**Efcc1, EF-hand and coiled-coil domain-containing protein 1, Mus musculus**

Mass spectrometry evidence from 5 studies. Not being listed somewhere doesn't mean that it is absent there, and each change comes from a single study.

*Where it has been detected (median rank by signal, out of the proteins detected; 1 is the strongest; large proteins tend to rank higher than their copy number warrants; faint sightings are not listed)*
calvaria [rank 560 of 4600 (1 study)]
pelvis [rank 1200 of 6100 (1 study)]
forearm bone [rank 1900 of 6400 (1 study)]
femur [rank 2500 of 6200 (1 study)]
Hepa 1-6 cells [rank 4500 of 7800 (1 study)]
lung [rank 6600 of 9700 (1 study)]

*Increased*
24 h 2D culture of primary hepatocytes vs whole liver — primary hepatocytes isolated from liver of adult male C57BL/6NTac mice and 2D-cultured vs liver of adult male C57BL/6NTac mice — quantified only in Cultured 24 h (n=8)

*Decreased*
6-AN/Cys@ZIF-8 (24 h) vs untreated — mouse Hepa1-6 hepatoma cells — 1.5-fold (n=4)
14-week-old vs 4-week-old females — sciatic nerve of C57BL/6J mice — 1.7-fold (n=3)